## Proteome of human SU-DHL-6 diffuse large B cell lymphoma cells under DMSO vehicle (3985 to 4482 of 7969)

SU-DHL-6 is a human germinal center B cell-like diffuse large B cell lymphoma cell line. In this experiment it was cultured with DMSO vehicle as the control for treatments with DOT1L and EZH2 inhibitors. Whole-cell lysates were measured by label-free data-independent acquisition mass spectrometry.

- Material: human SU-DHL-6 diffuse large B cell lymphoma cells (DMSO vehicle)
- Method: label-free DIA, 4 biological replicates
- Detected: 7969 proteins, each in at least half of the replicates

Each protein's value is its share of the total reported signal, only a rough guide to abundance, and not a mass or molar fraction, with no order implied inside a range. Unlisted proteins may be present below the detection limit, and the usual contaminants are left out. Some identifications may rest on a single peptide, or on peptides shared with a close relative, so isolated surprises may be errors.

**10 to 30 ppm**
Symbol	Accession
AAMDC	Q9H7C9
ABCC1	P33527
ABHD12	Q8N2K0
ABHD16A	O95870
ABHD17B/ABHD17A	Q5VST6
ABI2	Q9NYB9
ABL1	P00519
ACADS	P16219
ACAP1	Q15027
ACSL5	Q9ULC5
ACTN2	P35609
AEBP2	Q6ZN18
AFTPH	Q6ULP2
AHCYL2	Q96HN2
AKAP11	Q9UKA4
AKT1	P31749
ALG13	Q9NP73
ALG6	Q9Y672
ALOX5	P09917
AMDHD2	Q9Y303
ANKFY1	Q9P2R3
ANKMY2	Q8IV38
ANKRD28	O15084
ANKRD52	Q8NB46
ANLN	Q9NQW6
AP4M1	O00189
APAF1	O14727
ARAF/BRAF	P10398
ARAP1	Q96P48
ARFGEF2	Q9Y6D5
ARHGAP27	Q6ZUM4
ARHGAP35	Q9NRY4
ARL2	P36404
ARL6IP4	Q66PJ3
ARMC6	Q6NXE6
ARPP21	Q9UBL0
ARRB1	P49407
ASB3	Q9Y575
ATAD2	Q6PL18
ATAD5	Q96QE3
ATF7IP	Q6VMQ6
ATG101	Q9BSB4
ATP11A	P98196
ATP2B4	P23634
ATP6AP2	O75787
ATXN3	P54252
BABAM2	Q9NXR7
BAG4	O95429
BAHCC1	Q9P281
BCKDK	O14874
BET1L	Q9NYM9
BLOC1S6	Q9UL45
BRAT1	Q6PJG6
BRD2	P25440
BRD7	Q9NPI1
BRD9	Q9H8M2
BSDC1	Q9NW68
BTG1	P62324
C11orf54	Q9H0W9
C1orf174	Q8IYL3
C9orf40	Q8IXQ3
CA2	P00918
CABIN1	Q9Y6J0
CACTIN	Q8WUQ7
CALCOCO1	Q9P1Z2
CAMK1D/CAMK1	Q8IU85
CAMKMT	Q7Z624
CARNMT1	Q8N4J0
CASP4	P49662
CAST	P20810
CBR3	O75828
CBX4	O00257
CCDC117	Q8IWD4
CCDC134	Q9H6E4
CCDC59	Q9P031
CCDC9	Q9Y3X0
CD180	Q99467
CD82	P27701
CDK13	Q14004
CDK5RAP1	Q96SZ6
CDS2	O95674
CEACAM1	P13688
CENATAC	Q86UT8
CENPB	P07199
CENPC	Q03188
CENPU	Q71F23
CENPV	Q7Z7K6
CEP41	Q9BYV8
CGN	Q9P2M7
CHAC2	Q8WUX2
CHD2	O14647
CHD8	Q9HCK8
CHEK2	O96017
CIR1	Q86X95
CIT	O14578
CIZ1	Q9ULV3
CLASRP	Q8N2M8
CLIP1	P30622
CLK3	P49761
CLN3	Q13286
CNOT7	Q9UIV1
COA3	Q9Y2R0
COG1	Q8WTW3
COMMD4	Q9H0A8
COMMD9	Q9P000
COX20	Q5RI15
COX7A2L	O14548
CPNE2	Q96FN4
CPTP	Q5TA50
CRACD	Q6ZU35
CRADD	P78560
CRBN	Q96SW2
CREBBP	Q92793
CUSTOS	Q96C57
CUTA	O60888
CWF19L2	Q2TBE0
CYB5R4	Q7L1T6
CYBA	P13498
CYFIP1	Q7L576
DCAF1	Q9Y4B6
DCAF11	Q8TEB1
DCAF8	Q5TAQ9
DCAKD	Q8WVC6
DCP1B	Q8IZD4
DCTN5	Q9BTE1
DECR2	Q9NUI1
DENND2D	Q9H6A0
DGLUCY	Q7Z3D6
DHRS7B	Q6IAN0
DHX33	Q9H6R0
DIAPH2	O60879
DLG3	Q92796
DNAJB12	Q9NXW2
DNAJC12	Q9UKB3
DNAJC21	Q5F1R6
DPF2	Q92785
DTNBP1	Q96EV8
EAPP	Q56P03
ECD	O95905
EFR3A	Q14156
EI24	O14681
ELF2/ELF1/ELF4	Q15723
ELMO2	Q96JJ3
ELP2	Q6IA86
EMC3	Q9P0I2
EPM2AIP1	Q7L775
EPS15	P42566
ERC1	Q8IUD2
ERCC3	P19447
ERCC4	Q92889
ERI1	Q8IV48
ERI3	O43414
FAM118B	Q9BPY3
FAM193A	P78312
FAM241A	Q8N8J7
FASTKD3	Q14CZ7
FBXL18	Q96ME1
FBXL20	Q96IG2
FBXO42	Q6P3S6
FCER2	P06734
FHIP2A	Q5W0V3
FIS1	Q9Y3D6
FLYWCH1/FLYWCH2	Q4VC44
FOXK2	Q01167
GAA	P10253
GEMIN8	Q9NWZ8
GET4	Q7L5D6
GGA1	Q9UJY5
GLE1	Q53GS7
GMIP	Q9P107
GNA11	P29992
GNPAT	O15228
GNPNAT1	Q96EK6
GPATCH8	Q9UKJ3
GPCPD1	Q9NPB8
GPD1L	Q8N335
GPS2	Q13227
GRN	P28799
GSDMD	P57764
GSE1	Q14687
GTF2H1	P32780
GTF3C3	Q9Y5Q9
GTPBP10	A4D1E9
GTPBP6	O43824
GUSB	P08236
H1-0	P07305
HAGH	Q16775
HAUS3	Q68CZ6
HAUS5	O94927
HDAC3	O15379
HDAC5	Q9UQL6
HGFAC	Q04756
HIGD2A	Q9BW72
HIVEP2	P31629
HJURP	Q8NCD3
HLA-DQB1	P01920
HLA-F	P30511
HLCS	P50747
HMG20B	Q9P0W2
HMGN3	Q15651
HMMR	O75330
HOOK3	Q86VS8
HS1BP3	Q53T59
HSCB	Q8IWL3
HTRA2	O43464
ILVBL	A1L0T0
INF2	Q27J81
INTS8	Q75QN2
IRF4	Q15306
ISOC2	Q96AB3
IVNS1ABP	Q9Y6Y0
KANSL3	Q9P2N6
KBTBD11	O94819
KDM1B	Q8NB78
KIDINS220	Q9ULH0
KIF22	Q14807
KNSTRN	Q9Y448
KXD1	Q9BQD3
L2HGDH	Q9H9P8
LAMTOR5	O43504
LAT2	Q9GZY6
LCMT1	Q9UIC8
LGR5	O75473
LIG3	P49916
LMBRD2	Q68DH5
LRRC14B	A6NHZ5
MAEA	Q7L5Y9
MAFG/MAFK	O15525
MAFK	O60675
MAP2K7	O14733
MAP4K5	Q9Y4K4
MAP7D1	Q3KQU3
MAPK8/MAPK9/MAPK10	P45983
MARK3	P27448
MBOAT7	Q96N66
MCM3AP	O60318
MCRIP2	Q9BUT9
MCUR1	Q96AQ8
MECP2	P51608
MED23	Q9ULK4
MED8	Q96G25
METTL1	Q9UBP6
METTL2B	Q6P1Q9
MGAT2	Q10469
MGME1	Q9BQP7
MIS18BP1	Q6P0N0
MOB4	Q9Y3A3
MON1B	Q7L1V2
MPDU1	O75352
MPG	P29372
MPRIP	Q6WCQ1
MRM2	Q9UI43
MRPL50	Q8N5N7
MS4A1	P11836
MSL1	Q68DK7
MT-ND1	P03886
MT-ND4	P03905
MT-ND5	P03915
MTCH1	Q9NZJ7
MTFP1	Q9UDX5
MTHFSD	Q2M296
MTMR14	Q8NCE2
MTMR4	Q9NYA4
MTMR9	Q96QG7
MTPN	P58546
MYO5A	Q9Y4I1
NAA20	P61599
NAA40	Q86UY6
NADK	O95544
NAF1	Q96HR8
NAT1	P18440
NBN	O60934
NCK1	P16333
NCOR1/NCOR2	O75376
NCOR2	Q9Y618
NDUFA5	Q16718
NDUFAF7	Q7L592
NEK7	Q8TDX7
NENF	Q9UMX5
NEURL4	Q96JN8
NF1	P21359
NFATC2IP	Q8NCF5
NFIA/NFIC/NFIX	Q12857
NFKBIB	Q15653
NFRKB	Q6P4R8
NHLRC2	Q8NBF2
NIN	Q8N4C6
NISCH	Q9Y2I1
NKAPD1	Q6ZUT1
NLN	Q9BYT8
NOCT	Q9UK39
NOMO3/NOMO2	P69849
NPC1	O15118
NR3C1	P04150
NRM	Q8IXM6
NSUN5	Q96P11
NT5DC2	Q9H857
NUMB	P49757
NUP42	O15504
ORMDL3/ORMDL2/ORMDL1	Q8N138
OSTM1	Q86WC4
P2RY8	Q86VZ1
PACC1	Q9H813
PAN2	Q504Q3
PANK2/PANK3	Q9BZ23
PARP2	Q9UGN5
PARP9	Q8IXQ6
PDCL	Q13371
PELO	Q9BRX2
PEX19	P40855
PGBD5	Q8N414
PGM2L1	Q6PCE3
PHC3	Q8NDX5
PHF10	Q8WUB8
PHF23	Q9BUL5
PHLPP1	O60346
PIGK	Q92643
PIGS	Q96S52
PIKFYVE	Q9Y2I7
PLD3	Q8IV08
PLOD1	Q02809
PMS2	P54278
POM121/POM121C	Q96HA1
POP4	O95707
PPFIBP1	Q86W92
PPIL2	Q13356
PPP2R5A	Q15172
PRAF2	O60831
PRELID3B	Q9Y3B1
PRKACB	P22694
PRKD2	Q9BZL6
PRR12	Q9ULL5
PRUNE1	Q86TP1
PRXL2A	Q9BRX8
PTK7	Q13308
PTPN9	P43378
PXDN	Q92626
QKI	Q96PU8
QRSL1	Q9H0R6
QSOX2	Q6ZRP7
RAB3A	P20336
RAB4B	P61018
RABEP2	Q9H5N1
RAD18	Q9NS91
RAD51AP1	Q96B01
RBBP9	O75884
RBM45	Q8IUH3
RBM4B	Q9BQ04
RBMXL1	Q96E39
RBX1	P62877
REEP3	Q6NUK4
RENBP	P51606
RETREG3	Q86VR2
REXO4	Q9GZR2
RGS16	O15492
RHOT1	Q8IXI2
RICTOR	Q6R327
RIMKLB	Q9ULI2
RIMOC1	A6NDU8
RIOK2	Q9BVS4
RIOX1	Q9H6W3
RMDN3	Q96TC7
RNF167	Q9H6Y7
RNF181	Q9P0P0
RNF220	Q5VTB9
RNF25	Q96BH1
RPAP1	Q9BWH6
RPS19BP1	Q86WX3
RPS6KA5/RPS6KA4	O75582
RPS6KB1	P23443
RPUSD3	Q6P087
RRP36	Q96EU6
RSL24D1	Q9UHA3
RTN4IP1	Q8WWV3
SAMD9	Q5K651
SASS6	Q6UVJ0
SBF1	O95248
SBNO1/SBNO2	A3KN83
SCAMP4	Q969E2
SCD	O00767
SEC14L2	O76054
SEC24A	O95486
SENP6	Q9GZR1
SENP7	Q9BQF6
SEPTIN11	Q9NVA2
SETDB1	Q15047
SGPL1	O95470
SHKBP1	Q8TBC3
SHPK	Q9UHJ6
SIN3B	O75182
SIRT6	Q8N6T7
SKIC2	Q15477
SLAIN2	Q9P270
SLC20A1	Q8WUM9
SLC25A15	Q9Y619
SLC25A29	Q8N8R3
SLC25A32	Q9H2D1
SLC2A5	P22732
SLC43A1	O75387
SLC7A6OS	Q96CW6
SMARCA2	P51531
SMARCAD1	Q9H4L7
SMIM12	Q96EX1
SMTN	P53814
SNRNP27	Q8WVK2
SNRNP48	Q6IEG0
SORT1	Q99523
SP110	Q9HB58
SPG21	Q9NZD8
SRBD1	Q8N5C6
SREK1	Q8WXA9
SRPK2	P78362
SRSF8	Q9BRL6
SSBP2	P81877
ST6GAL1	P15907
STARD3NL	O95772
STAT2	P52630
STRIP1	Q5VSL9
STX10	O60499
STX16	O14662
STXBP3	O00186
SV2A	Q7L0J3
SYS1	Q8N2H4
TAF5	Q15542
TAF8	Q7Z7C8
TASOR	Q9UK61
TBC1D10B	Q4KMP7
TBC1D13	Q9NVG8
TBP/TBPL2	P20226
TGFB1	P01137
TGFBR2	P37173
THAP12	O43422
TIMM13	Q9Y5L4
TIMM17A	Q99595
TLE5	Q08117
TM7SF3	Q9NS93
TMEM119	Q4V9L6
TMEM126A	Q9H061
TMEM185B/TMEM185A	Q9H7F4
TMEM201	Q5SNT2
TMEM209	Q96SK2
TMEM256	Q8N2U0
TMEM9B	Q9NQ34
TMOD2	Q9NZR1
TMUB1	Q9BVT8
TNIP1	Q15025
TOMM7	Q9P0U1
TPRKB	Q9Y3C4
TRABD	Q9H4I3
TRAF6	Q9Y4K3
TRAPPC6B	Q86SZ2
TRIM21	P19474
TRMT2A	Q8IZ69
TRPT1	Q86TN4
TSC1	Q92574
TSSC4	Q9Y5U2
TTC7A	Q9ULT0
TXNL4A	P83876
TYW1	Q9NV66
UBE2A	P49459
UBIAD1	Q9Y5Z9
UBR2	Q8IWV8
UBXN4	Q92575
UCKL1	Q9NWZ5
UGT3A2	Q3SY77
URB1	O60287
URGCP	Q8TCY9
USF2	Q15853
USP3	Q9Y6I4
USP48	Q86UV5
UTRN	P46939
VMA22	Q96NT0
VPS35L	Q7Z3J2
VRK2	Q86Y07
VWA8	A3KMH1
WBP4	O75554
WDFY4	Q6ZS81
WDR41	Q9HAD4
WDR48	Q8TAF3
WDR55	Q9H6Y2
WNK3/WNK2	Q9BYP7
WWP2/ITCH/WWP1	O00308
XPNPEP3	Q9NQH7
YJU2	Q9BW85
ZBED1	O96006
ZEB2	O60315
ZMYM2	Q9UBW7
ZMYM3	Q14202
ZNF100/ZNF430/ZNF737/…	Q8IYN0
ZNF280C	Q8ND82
ZNF654	Q8IZM8
ZNF691	Q5VV52
ZNF8	P17098
ZNF830	Q96NB3
ZNF93/ZNF92/ZNF431	P35789
ZNG1A/ZNG1B/ZNG1C/…	Q9BRT8
ZNHIT6	Q9NWK9
ZYX	Q15942